# Ckmt2 (Creatine kinase S-type, mitochondrial) in Mus musculus

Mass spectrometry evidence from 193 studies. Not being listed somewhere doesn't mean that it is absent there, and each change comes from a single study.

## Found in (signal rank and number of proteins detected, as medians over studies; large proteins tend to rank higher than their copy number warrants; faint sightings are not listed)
• left ventricle  rank 15 of 4600 (7 studies, 9 to 44)
• right ventricle  rank 18 of 4800 (4 studies, 14 to 34)
• muscle-tendon junction  rank 23 of 3400 (1 study)
• heart  rank 23 of 3300 (39 studies, middle half 17 to 35)
• cardiomyocytes  rank 18 of 1800 (3 studies, 14 to 38)
• left atrium  rank 33 of 5300 (2 studies, 29 to 37)
• heart infarct border zone  rank 26 of 2900 (1 study)
• heart left ventricle  rank 28 of 2500 (8 studies, middle half 14 to 44)
• diaphragm  rank 43 of 6100 (1 study)
• soleus muscle  rank 30 of 2700 (9 studies, middle half 18 to 41)
• tendon  rank 38 of 3600 (1 study)
• right atrium  rank 56 of 5500 (2 studies, 32 to 80)
• skeletal muscle  rank 47 of 3000 (18 studies, middle half 36 to 60)
• extensor digitorum longus muscle  rank 50 of 3400 (2 studies, 48 to 53)
• quadriceps muscle  rank 49 of 3100 (3 studies, 48 to 59)
• muscle  rank 52 of 3500 (3 studies, 37 to 72)
• tibialis anterior muscle  rank 40 of 1900 (4 studies, 28 to 66)
• gastrocnemius muscle  rank 46 of 2300 (8 studies, middle half 40 to 52)
• triceps brachii muscle  rank 57 of 2000 (1 study)
• rectus femoris muscle  rank 90 of 2700 (1 study)
• skeletal muscle fibers  rank 76 of 1500 (3 studies, 20 to 89)
• flexor digitorum brevis muscle  rank 140 of 1700 (1 study)
• thoracic aorta  rank 460 of 7900 (1 study)
• heart endothelial cells  rank 220 of 820 (1 study)
• skeletal muscle endothelial cells  rank 240 of 810 (1 study)
• aortic root  rank 430 of 2400 (1 study)
• bone marrow  rank 680 of 4400 (4 studies, 230 to 1800)
• pelvis  rank 1100 of 6100 (1 study)
• peripheral nerve  rank 850 of 2900 (1 study)
• muscle satellite cells  rank 900 of 2700 (1 study)
• brown adipose tissue  rank 1100 of 3800 (12 studies, middle half 550 to 1900)
• lung  rank 1300 of 5400 (18 studies, middle half 840 to 1900)
• prostate  rank 1100 of 3100 (2 studies, 890 to 1200)
• γδT17 cells  rank 1500 of 6100 (1 study)
• muscle stem cells  rank 1600 of 5900 (2 studies, 450 to 2700)
• lung tumor  rank 1400 of 4400 (1 study)
• forearm bone  rank 1700 of 6400 (1 study)
• sciatic nerve  rank 1700 of 6400 (5 studies, 840 to 3200)
• back skin  rank 1300 of 3600 (1 study)
• cerebrospinal fluid  rank 990 of 2000 (2 studies, 770 to 1200)
• forepaw  rank 1400 of 3500 (1 study)
• aorta  rank 1300 of 2800 (2 studies, 1300 to 1400)
• neuroblastoma tumor  rank 2300 of 8200 (2 studies, 830 to 3900)
• cortical GFP-negative cells  rank 2000 of 4700 (1 study)
• subcutaneous adipose tissue  rank 2500 of 6200 (2 studies, 470 to 4600)
• femur  rank 2600 of 6200 (1 study)
• adipose tissue  rank 2800 of 6500 (1 study)
• subcutaneous white adipose tissue  rank 2900 of 6900 (2 studies, 1800 to 4000)
• visceral adipose tissue  rank 2900 of 6300 (2 studies, 1500 to 4300)
• intestine  rank 2700 of 4500 (1 study)
• dorsal root ganglion  rank 3500 of 7600 (2 studies, 430 to 6600)
• thymus  rank 3700 of 7900 (2 studies, 2400 to 4900)
• epididymal white adipose tissue  rank 3100 of 4800 (1 study)
• intestinal epithelial cells  rank 4400 of 7300 (1 study)
• colon epithelial cells  rank 4400 of 6800 (1 study)
• brain endothelial cells  rank 4800 of 7200 (1 study)
• mammary xenograft tumor (Homo sapiens with Mus musculus)  rank 5800 of 8300 (1 study)

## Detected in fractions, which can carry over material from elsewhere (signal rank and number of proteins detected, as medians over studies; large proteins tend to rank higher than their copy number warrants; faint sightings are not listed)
• heart, integral membranes  rank 4 of 1100 (1 study)
• heart, membranes  rank 10 of 3800 (2 studies)
• skeletal muscle, integral membranes  rank 12 of 1100 (1 study)
• heart left ventricle, soluble fraction  rank 23 of 3800 (1 study)
• heart, mitochondria  rank 12 of 890 (16 studies, middle half 9 to 21)
• skeletal muscle, mitochondria  rank 11 of 680 (2 studies, 8 to 14)
• skeletal muscle, cytosol  rank 26 of 1500 (1 study)
• gastrocnemius muscle, soluble fraction  rank 49 of 4300 (1 study)
• skeletal muscle, myofibrillar fraction  rank 26 of 1100 (1 study)
• triceps brachii muscle, soluble fraction  rank 36 of 720 (1 study)
• skeletal muscle, soluble fraction  rank 82 of 3100 (1 study)
• triceps brachii muscle, myofibrillar fraction  rank 39 of 460 (1 study)
• heart, amyloid fibrils  rank 37 of 310 (1 study)
• heart, decellularized extracellular matrix  rank 240 of 2600 (1 study)
• lung, nuclear extract  rank 570 of 7400 (1 study)
• skeletal muscle, insoluble fraction  rank 300 of 1800 (1 study)
• lung, soluble fraction  rank 420 of 1900 (1 study)
• brown adipose tissue, mitochondria  rank 660 of 4300 (1 study)
• lung, insoluble fraction  rank 570 of 2000 (1 study)
• gonadal white adipocytes, culture medium  rank 1900 of 6900 (1 study)

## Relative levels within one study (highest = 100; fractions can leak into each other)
• heart mitochondria 100, liver mitochondria 1, brown adipose tissue mitochondria 1, kidney mitochondria 1
• left ventricle 100, right ventricle 93, left atrium 30, right atrium 18
• heart 100, skeletal muscle 46, liver 29, lung 27, down to spleen 20
• skeletal muscle 100, muscle-tendon junction 77, tendon 35
• heart 100, skeletal muscle 55, bone marrow 2, lung 1, down to brain 1
• sciatic nerve 100, paw skin 20, dorsal root ganglion 3, dorsal spinal cord 1

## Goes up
• voluntary wheel running vs sedentary, male mice at ZT4, in biceps femoris muscle of young mice: 1.8-fold (n=3)
• voluntary wheel running vs sedentary, male mice at ZT16, in biceps femoris muscle of young mice: 1.7-fold (n=3)
• voluntary wheel running vs sedentary, female mice at ZT4, in biceps femoris muscle of young mice: 2.2-fold (n=3)
• voluntary wheel running vs sedentary, female mice at ZT16, in biceps femoris muscle of young mice: 2.4-fold (n=3)
• NOD vs B6 strain background, in mouse embryonic stem cell lines cultured in 2i medium without feeders: 1.4-fold (n=9)
• COX10 knockout vs wild type, in gastrocnemius muscle of adult male mice: 1.9-fold (n=3)
• Ant1 knockout vs wild type, in hearts of C57BL/6J mice: 1.5-fold (n=3)
• IMT vs vehicle, both on a chow diet, in ultrapure mitochondria isolated from liver of adult male C57BL/6N mice on a chow diet: 4.7-fold (n=3)
• voluntary wheel running vs sedentary, female mice at ZT16, in quadriceps muscle of young mice: 1.8-fold (n=3)
• exercise training vs sedentary, in triceps muscle of mice: 1.8-fold (n=5)
• high-fat diet vs control diet, in visceral white adipose tissue of adult male C57BL/6 mice: 1.7-fold (n=6)

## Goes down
• wild-type C. rodentium-attached cells (6 dpi) vs uninfected, in EpCAM+ colonic epithelial cells sorted from distal colon of C57BL/6 mice: 5.6-fold (n=3)
• CRM12 C. rodentium-attached cells (6 dpi) vs uninfected, in EpCAM+ colonic epithelial cells sorted from distal colon of C57BL/6 mice: 4.1-fold (n=3)
• Bud23 knockout (Mck-Cre) vs Cre-negative littermate control, in hearts of 26-day-old Bud23 fl/fl mice: 2-fold (n=3)
• heterozygous Chchd10 mutant knock-in vs wild type, in heart tissue of mice: 1.8-fold (n=4)
• Mterf4 knockout vs control, in Percoll-purified mitochondria from hearts of mice: 1.5-fold (n=4)
• Barth syndrome model vs wild type, both given solvent, in heart tissue of mice: 2-fold (n=3)
• Taz knockout vs wild type, both on regular chow, in heart of mice fed regular chow or nicotinamide riboside chow: 2-fold (n=6)
• LPS plus insulin vs saline control, in lung of adult male C57BL/6 mice: 1.6-fold (n=3)
• Pkp2 conditional knockout vs control, in right ventricle of mice: 1.7-fold (n=5)
• homozygous R349P desmin knock-in vs wild type, type I fibers, in laser-microdissected type I fibers of soleus and tibialis anterior muscle from mice: 3-fold (n=3)
• homozygous R349P desmin knock-in vs wild type, type IIa fibers, in laser-microdissected type IIa fibers of soleus and tibialis anterior muscle from mice: 3.4-fold (n=3)

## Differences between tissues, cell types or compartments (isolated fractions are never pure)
• GFP-positive interneurons vs GFP-negative cells, both sham, in Mus musculus: 2.4-fold higher (n=6)
• heart vs brown adipose tissue, in Mus musculus mitochondria: 170-fold higher (n=5)
• heart vs skeletal muscle mitochondria, fed, in Mus musculus mitochondria: 1.7-fold lower (n=5)
• heart vs skeletal muscle, in Mus musculus: 2.1-fold higher (n=4)
• kidney vs liver, ZT10, in Mus musculus nuclear extract: quantified only in Liver ZT10 (n=3)
• left atrium vs left ventricle, in heart tissue of mice: 3.4-fold lower (n=3)
• liver vs heart, in Mus musculus mitochondria: 70-fold lower (n=5)
• lung vs liver, ZT10, in Mus musculus nuclear extract: 2.2-fold lower (n=3)
• right atrium vs right ventricle, in heart tissue of mice: 5.3-fold lower (n=3)
• tendon vs central muscle, in soleus muscle of mice, dissected into parts: 2.9-fold lower (n=4)
• tendon vs muscle-tendon junction, in soleus muscle of mice, dissected into parts: 2.2-fold lower (n=4)